## DRP1E – Phragmoplastin DRP1E in Arabidopsis thaliana

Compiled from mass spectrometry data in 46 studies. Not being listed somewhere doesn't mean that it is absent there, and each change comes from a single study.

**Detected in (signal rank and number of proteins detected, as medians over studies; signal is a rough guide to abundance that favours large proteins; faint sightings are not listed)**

leaf trichomes | rank 400 of 940 (1 study)
seed | rank 1200 of 7800 (1 study)
root | rank 1500 of 4800 (5 studies, 1200 to 2800)
cultured cells | rank 1600 of 5100 (2 studies, 1500 to 1700)
leaf epidermis | rank 1400 of 3700 (1 study)
leaf | rank 1300 of 3000 (7 studies, 1000 to 1800)
cell suspension culture | rank 1700 of 4800 (1 study)
whole plant | rank 1600 of 4600 (5 studies, 1300 to 2700)
seedling | rank 1900 of 4500 (12 studies, middle half 1500 to 2300)
rosette | rank 1800 of 3800 (3 studies, 890 to 1800)
shoot | rank 1900 of 4100 (4 studies, 1600 to 2700)
dry seed | rank 1800 of 2800 (1 study)
leaf epidermis (Arabidopsis thaliana with Fusarium graminearum) | rank 2400 of 3600 (1 study)

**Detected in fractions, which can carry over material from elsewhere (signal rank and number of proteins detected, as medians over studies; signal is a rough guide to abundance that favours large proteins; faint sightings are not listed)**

leaf, cell wall | rank 88 of 2300 (1 study)
inflorescence, nuclei-enriched extract | rank 220 of 3200 (1 study)
leaf nuclei, nuclear extract | rank 250 of 1600 (1 study)
seed, monosomes | rank 580 of 6300 (1 study)
chloroplasts | rank 540 of 3700 (1 study)
seed, polysomes | rank 750 of 5300 (1 study)
root, plasma membrane | rank 930 of 4800 (1 study)
leaf, membranes | rank 780 of 2600 (1 study)

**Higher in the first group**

combined high light and chilling stress (72 h) vs control conditions, in Col-0 — rosette leaves of Arabidopsis thaliana Col-0 plants — 2× (n=3)

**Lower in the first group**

nitrogen starvation vs control with nitrogen — Arabidopsis thaliana Col-0 plants — 1.7× (n=4)
carbon starvation vs control with carbon, in atg5 knockout — Arabidopsis thaliana plants — 4.3× (n=4)
nitrogen starvation vs control with nitrogen, in atg5 knockout — Arabidopsis thaliana plants — 2.3× (n=4)
nitrogen starvation vs control with nitrogen, in atg8 nine-gene mutant — Arabidopsis thaliana plants — 1.8× (n=4)